## PA3267 Phospholipid/glycerol acyltransferase domain-containing protein in Pseudomonas aeruginosa

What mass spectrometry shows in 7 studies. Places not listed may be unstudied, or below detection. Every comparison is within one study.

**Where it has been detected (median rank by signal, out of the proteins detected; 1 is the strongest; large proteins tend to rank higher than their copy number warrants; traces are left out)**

  cultured cells (Pseudomonas aeruginosa with Pseudomonas phage WCHPA-P1): no. 1300 of 3400 (1 study)
  cultured cells: no. 1600 of 3500 (6 studies, 1400 to 2400)
  cultured cells (Pseudomonas aeruginosa with Pseudomonas phage phiKZ): no. 1500 of 3300 (1 study)

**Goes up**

  carbenicillin (4 h) vs untreated 4 h control [Pseudomonas aeruginosa clinical isolate LESB58 grown in cation-adjusted Mueller-Hinton broth]: 4.2× (n=4)
  carbenicillin (4 h) vs untreated 4 h control [Pseudomonas aeruginosa clinical isolate LESlike1 grown in cation-adjusted Mueller-Hinton broth]: 1.8× (n=4)

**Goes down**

  10 µM D3 vs DMSO [Pseudomonas aeruginosa PAO1 cells]: 1.6× (n=4)